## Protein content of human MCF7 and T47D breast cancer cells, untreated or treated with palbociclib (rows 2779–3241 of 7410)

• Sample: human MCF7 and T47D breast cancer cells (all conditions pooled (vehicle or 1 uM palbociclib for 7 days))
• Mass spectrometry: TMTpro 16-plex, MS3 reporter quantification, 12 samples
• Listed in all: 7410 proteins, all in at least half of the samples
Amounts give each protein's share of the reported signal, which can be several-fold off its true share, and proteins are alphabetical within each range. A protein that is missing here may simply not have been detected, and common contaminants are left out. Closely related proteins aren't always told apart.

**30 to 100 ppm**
• AAGAB [Q6PD74]
• AAMDC [Q9H7C9]
• AAMP [Q13685]
• AARS2 [Q5JTZ9]
• ABCB7 [O75027]
• ACADS [P16219]
• ACTR1A [P61163]
• ADAM15 [Q13444]
• ADPRS [Q9NX46]
• AFG2A [Q8NB90]
• AFTPH [Q6ULP2]
• AGPAT3 [Q9NRZ7]
• AHCYL1 [O43865]
• AK1 [P00568]
• AKAP8L [Q9ULX6]
• ALDH1A3 [P47895]
• ALDH2 [P05091]
• ANAPC1 [Q9H1A4]
• ANAPC5 [Q9UJX4]
• ANKZF1 [Q9H8Y5]
• ANP32E [Q9BTT0]
• ANXA9 [O76027]
• AP3S1 [Q92572]
• AP4E1 [Q9UPM8]
• APLP2 [Q06481]
• APOL2 [Q9BQE5]
• APPL2 [Q8NEU8]
• ARAP1 [Q96P48]
• ARHGAP12 [Q8IWW6]
• ARHGEF11 [O15085]
• ARPC5L [Q9BPX5]
• ARRDC1 [Q8N5I2]
• ASDURF [L0R819]
• ATG3 [Q9NT62]
• ATOX1 [O00244]
• ATP5MG [O75964]
• ATP6AP2 [O75787]
• AURKA [O14965]
• AZGP1 [P25311]
• BCAS3 [Q9H6U6]
• BCL2L13 [Q9BXK5]
• BID [P55957]
• BOD1 [Q96IK1]
• BOLA2 [Q9H3K6]
• BRAT1 [Q6PJG6]
• BRD8 [Q9H0E9]
• BUD13 [Q9BRD0]
• BUD31 [P41223]
• C11orf68 [Q9H3H3]
• C18orf32 [Q8TCD1]
• CAMSAP2 [Q08AD1]
• CAPN2 [P17655]
• CCDC137 [Q6PK04]
• CCDC43 [Q96MW1]
• CCNK [O75909]
• CCS [O14618]
• CD2BP2 [O95400]
• CD63 [P08962]
• CDK2 [P24941]
• CDK9 [P50750]
• CENPF [P49454]
• CETN2 [P41208]
• CFL2 [Q9Y281]
• CHD1 [O14646]
• CHD2 [O14647]
• CHDH [Q8NE62]
• CHMP2A [O43633]
• CHTF18 [Q8WVB6]
• CIAO1 [O76071]
• CIB1 [Q99828]
• CLASP1 [Q7Z460]
• CLPTM1L [Q96KA5]
• CMPK1 [P30085]
• CNN3 [Q15417]
• COG8 [Q96MW5]
• COPS7A [Q9UBW8]
• COQ5 [Q5HYK3]
• CPPED1 [Q9BRF8]
• CREBBP [Q92793]
• CRELD1 [Q96HD1]
• CSNK2A2 [P19784]
• CSNK2B [P67870]
• CSTF2 [P33240]
• CWC27 [Q6UX04]
• CYB561 [P49447]
• CYB5B [O43169]
• DBR1 [Q9UK59]
• DCDC2 [Q9UHG0]
• DDA1 [Q9BW61]
• DDAH1 [O94760]
• DDX10 [Q13206]
• DDX19A [Q9NUU7]
• DDX39A [O00148]
• DGKZ [Q13574]
• DNAJC11 [Q9NVH1]
• DNAJC21 [Q5F1R6]
• DNTTIP1 [Q9H147]
• DPP8 [Q6V1X1]
• DPYSL5 [Q9BPU6]
• DUSP23 [Q9BVJ7]
• DYRK1A [Q13627]
• EARS2 [Q5JPH6]
• ECI2 [O75521]
• EIF2B4 [Q9UI10]
• EIF3M [Q7L2H7]
• ELMOD2 [Q8IZ81]
• ELOVL1 [Q9BW60]
• ELP2 [Q6IA86]
• ELP3 [Q9H9T3]
• EMC10 [Q5UCC4]
• EMC2 [Q15006]
• EMSY [Q7Z589]
• EPHB4 [P54760]
• EPN1 [Q9Y6I3]
• EPS8 [Q12929]
• ERBB3 [P21860]
• ERCC2 [P18074]
• ERCC6L [Q2NKX8]
• ERG28 [Q9UKR5]
• ERGIC3 [Q9Y282]
• ESF1 [Q9H501]
• ETHE1 [O95571]
• EVL [Q9UI08]
• EXOSC8 [Q96B26]
• FAHD2A [Q96GK7]
• FANCI [Q9NVI1]
• FBP2 [O00757]
• FBXL18 [Q96ME1]
• FBXO22 [Q8NEZ5]
• FCSK [Q8N0W3]
• FECH [P22830]
• FHOD1 [Q9Y613]
• FOXA1 [P55317]
• FOXRED1 [Q96CU9]
• FUCA1 [P04066]
• G3BP2 [Q9UN86]
• GABPA [Q06546]
• GADD45GIP1 [Q8TAE8]
• GALC [P54803]
• GALNT4 [Q8N4A0]
• GEMIN4 [P57678]
• GNB1 [P62873]
• GNG5 [P63218]
• GOSR1 [O95249]
• GOSR2 [O14653]
• GPAA1 [O43292]
• GPATCH4 [Q5T3I0]
• GPRC5A [Q8NFJ5]
• GPRC5C [Q9NQ84]
• GRK2 [P25098]
• GSTM2 [P28161]
• GTF2E1 [P29083]
• GTF2F1 [P35269]
• GTF2H2 [Q13888]
• GTF3C5 [Q9Y5Q8]
• H1-3 [P16402]
• HEATR5B [Q9P2D3]
• HEBP1 [Q9NRV9]
• HECTD3 [Q5T447]
• HEXIM1 [O94992]
• HGH1 [Q9BTY7]
• HIBADH [P31937]
• HIRIP3 [Q9BW71]
• HLCS [P50747]
• HMG20A [Q9NP66]
• HMG20B [Q9P0W2]
• HMGN4 [O00479]
• HSD17B12 [Q53GQ0]
• HSDL1 [Q3SXM5]
• IDH3G [P51553]
• IFIH1 [Q9BYX4]
• IFIT1 [P09914]
• IFIT5 [Q13325]
• IGFBP4 [P22692]
• ILK [Q13418]
• IMP4 [Q96G21]
• IMPA1 [P29218]
• INTS2 [Q9H0H0]
• INTS6 [Q9UL03]
• IRF2BPL [Q9H1B7]
• IRF9 [Q00978]
• ISCU [Q9H1K1]
• ISG20L2 [Q9H9L3]
• ISY1 [Q9ULR0]
• ITGA6 [P23229]
• KDM2A [Q9Y2K7]
• KDM5C [P41229]
• KIAA0319L [Q8IZA0]
• KIAA0513 [O60268]
• KIF23 [Q02241]
• KMT2A [Q03164]
• KPNA3 [O00505]
• KPNA4 [O00629]
• LAMB1 [P07942]
• LAMTOR1 [Q6IAA8]
• LAMTOR2 [Q9Y2Q5]
• LAMTOR5 [O43504]
• LCLAT1 [Q6UWP7]
• LDHB [P07195]
• LEMD2 [Q8NC56]
• LEO1 [Q8WVC0]
• LIMS1 [P48059]
• LIPA [P38571]
• LRRC57 [Q8N9N7]
• LRWD1 [Q9UFC0]
• LSM12 [Q3MHD2]
• LSM14B [Q9BX40]
• LSM7 [Q9UK45]
• LTN1 [O94822]
• LUZP1 [Q86V48]
• LYRM1 [O43325]
• MADD [Q8WXG6]
• MAGT1 [Q9H0U3]
• MAK16 [Q9BXY0]
• MAN1B1 [Q9UKM7]
• MAP1B [P46821]
• ME2 [P23368]
• MEAK7 [Q6P9B6]
• MED17 [Q9NVC6]
• METAP2 [P50579]
• METTL14 [Q9HCE5]
• MGLL [Q99685]
• MIB1 [Q86YT6]
• MIEN1 [Q9BRT3]
• MINPP1 [Q9UNW1]
• MLH1 [P40692]
• MORC2 [Q9Y6X9]
• MORC3 [Q14149]
• MORF4L2 [Q15014]
• MPHOSPH8 [Q99549]
• MRPL12 [P52815]
• MRPL24 [Q96A35]
• MRPL4 [Q9BYD3]
• MRPL40 [Q9NQ50]
• MRPL41 [Q8IXM3]
• MRPS10 [P82664]
• MRPS17 [Q9Y2R5]
• MRPS2 [Q9Y399]
• MRPS25 [P82663]
• MRPS35 [P82673]
• MRPS6 [P82932]
• MSI2 [Q96DH6]
• MSTO1 [Q9BUK6]
• MT-CO2 [P00403]
• MTHFD2 [P13995]
• MTIF3 [Q9H2K0]
• NAAA [Q02083]
• NAB2 [Q15742]
• NAGK [Q9UJ70]
• NARS2 [Q96I59]
• NCK1 [P16333]
• NCOA5 [Q9HCD5]
• NDUFAF4 [Q9P032]
• NDUFS4 [O43181]
• NDUFS8 [O00217]
• NECAP2 [Q9NVZ3]
• NEMP1 [O14524]
• NF1 [P21359]
• NIP7 [Q9Y221]
• NME2P1 [O60361]
• NOL9 [Q5SY16]
• NOMO1 [Q15155]
• NOP9 [Q86U38]
• NOSIP [Q9Y314]
• NPC2 [P61916]
• NRCAM [Q92823]
• NSA2 [O95478]
• NSRP1 [Q9H0G5]
• NUDCD2 [Q8WVJ2]
• NUDCD3 [Q8IVD9]
• NUMB [P49757]
• NUP188 [Q5SRE5]
• ORC2 [Q13416]
• OSBPL1A [Q9BXW6]
• OTUD6B [Q8N6M0]
• PAK1IP1 [Q9NWT1]
• PALS1 [Q8N3R9]
• PAM16 [Q9Y3D7]
• PARL [Q9H300]
• PBK [Q96KB5]
• PCCA [P05165]
• PDCD10 [Q9BUL8]
• PGM1 [P36871]
• PHKA1 [P46020]
• PHKB [Q93100]
• PI4KA [P42356]
• PIK3C3 [Q8NEB9]
• PIK3CA [P42336]
• PIK3R2 [O00459]
• PKN2 [Q16513]
• PLEKHA7 [Q6IQ23]
• POF1B [Q8WVV4]
• POFUT1 [Q9H488]
• POFUT2 [Q9Y2G5]
• POGLUT3 [Q7Z4H8]
• POLD2 [P49005]
• POLDIP3 [Q9BY77]
• POLR1E [Q9GZS1]
• POLR3E [Q9NVU0]
• PON2 [Q15165]
• PPAN [Q9NQ55]
• PPFIBP1 [Q86W92]
• PPIC [P45877]
• PPP1CB [P62140]
• PPP1R13B [Q96KQ4]
• PPP2R5C [Q13362]
• PPP4C [P60510]
• PRMT3 [O60678]
• PRPF18 [Q99633]
• PRRC1 [Q96M27]
• PRXL2A [Q9BRX8]
• PSAT1 [Q9Y617]
• PSMA4 [P25789]
• PSME3IP1 [Q9GZU8]
• PTBP3 [O95758]
• PTER [Q96BW5]
• PTPRF [P10586]
• PWP1 [Q13610]
• QDPR [P09417]
• QSOX2 [Q6ZRP7]
• RAB24 [Q969Q5]
• RAB27A [P51159]
• RAB5B [P61020]
• RABEPK [Q7Z6M1]
• RALBP1 [Q15311]
• RALGAPB [Q86X10]
• RALGPS1 [Q5JS13]
• RANBP3 [Q9H6Z4]
• RAP1B [P61224]
• RAVER1 [Q8IY67]
• RB1CC1 [Q8TDY2]
• RBBP4 [Q09028]
• RBSN [Q9H1K0]
• RFC4 [P35249]
• RFX5 [P48382]
• RHOB [P62745]
• RHPN2 [Q8IUC4]
• RINT1 [Q6NUQ1]
• RIOX1 [Q9H6W3]
• RMDN3 [Q96TC7]
• RNASEH2A [O75792]
• RNF113A [O15541]
• RPA3 [P35244]
• RPE [Q96AT9]
• RPL26 [P61254]
• RPS6KA3 [P51812]
• RPTOR [Q8N122]
• RRAGC [Q9HB90]
• RRM2 [P31350]
• RUSF1 [Q96GQ5]
• S100A6 [P06703]
• SAP18 [O00422]
• SAR1A [Q9NR31]
• SARS2 [Q9NP81]
• SBNO1 [A3KN83]
• SCO2 [O43819]
• SDC1 [P18827]
• SDF2L1 [Q9HCN8]
• SEC61B [P60468]
• SEPHS2 [Q99611]
• SETX [Q7Z333]
• SF3B6 [Q9Y3B4]
• SLC25A20 [O43772]
• SLC4A1AP [Q9BWU0]
• SLX9 [Q9NSI2]
• SMN1 [Q16637]
• SMNDC1 [O75940]
• SNAP29 [O95721]
• SNAPIN [O95295]
• SOD2 [P04179]
• SPAG1 [Q07617]
• SPART [Q8N0X7]
• SPOUT1 [Q5T280]
• SQSTM1 [Q13501]
• SRA1 [Q9HD15]
• SRGAP1 [Q7Z6B7]
• SRSF4 [Q08170]
• SRSF6 [Q13247]
• SRSF7 [Q16629]
• STBD1 [O95210]
• STC2 [O76061]
• STOM [P27105]
• STX12 [Q86Y82]
• STX17 [P56962]
• STX5 [Q13190]
• SUMO2 [P61956]
• SUPV3L1 [Q8IYB8]
• TACC3 [Q9Y6A5]
• TACO1 [Q9BSH4]
• TAF15 [Q92804]
• TANC2 [Q9HCD6]
• TANK [Q92844]
• TASOR [Q9UK61]
• TAX1BP3 [O14907]
• TBC1D2 [Q9BYX2]
• TBC1D5 [Q92609]
• TEX2 [Q8IWB9]
• TFF1 [P04155]
• TFIP11 [Q9UBB9]
• THADA [Q6YHU6]
• THBS1 [P07996]
• THNSL1 [Q8IYQ7]
• THOC6 [Q86W42]
• TK1 [P04183]
• TLE3 [Q04726]
• TM9SF1 [O15321]
• TMEM205 [Q6UW68]
• TMEM245 [Q9H330]
• TOMM5 [Q8N4H5]
• TOX4 [O94842]
• TRAPPC12 [Q8WVT3]
• TRAPPC8 [Q9Y2L5]
• TRIM24 [O15164]
• TRIM26 [Q12899]
• TRPM4 [Q8TD43]
• TSPAN31 [Q12999]
• TSPO [P30536]
• TSPYL5 [Q86VY4]
• TST [Q16762]
• TTC39A [Q5SRH9]
• TUBG1 [P23258]
• TUBGCP2 [Q9BSJ2]
• TUT7 [Q5VYS8]
• UAP1L1 [Q3KQV9]
• UBE2C [O00762]
• UBE2D2 [P62837]
• UBLCP1 [Q8WVY7]
• UBQLN2 [Q9UHD9]
• UBR3 [Q6ZT12]
• UBXN1 [Q04323]
• UFC1 [Q9Y3C8]
• UHRF1 [Q96T88]
• UNC13D [Q70J99]
• UQCC2 [Q9BRT2]
• UQCRFS1 [P47985]
• UQCRH [P07919]
• URB2 [Q14146]
• USP11 [P51784]
• USP19 [O94966]
• UTP18 [Q9Y5J1]
• UVRAG [Q9P2Y5]
• VIRMA [Q69YN4]
• VMA12 [Q8N511]
• VPS39 [Q96JC1]
• VPS51 [Q9UID3]
• VTA1 [Q9NP79]
• WDR11 [Q9BZH6]
• WDR48 [Q8TAF3]
• WDR73 [Q6P4I2]
• WDR75 [Q8IWA0]
• WDR77 [Q9BQA1]
• WIPI2 [Q9Y4P8]
• WTAP [Q15007]
• WWC3 [Q9ULE0]
• XPO4 [Q9C0E2]
• YBX2 [Q9Y2T7]
• YTHDF1 [Q9BYJ9]
• YTHDF2 [Q9Y5A9]
• ZC3HC1 [Q86WB0]
• ZGPAT [Q8N5A5]
• ZNF609 [O15014]
• ZNG1A [Q9BRT8]
• ZYG11B [Q9C0D3]